**GmCSyGT1 – UDP glucuronic acid:soyasapogenol glucuronosyltransferase in Glycine max**

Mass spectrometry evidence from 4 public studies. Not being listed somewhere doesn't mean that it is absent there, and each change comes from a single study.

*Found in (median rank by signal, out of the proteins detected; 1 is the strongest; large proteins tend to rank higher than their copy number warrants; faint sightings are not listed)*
root — no. 860 of 5500 (1 study)
radicle — no. 720 of 3100 (1 study)
leaf — no. 1200 of 4500 (2 studies, 1000 to 1500)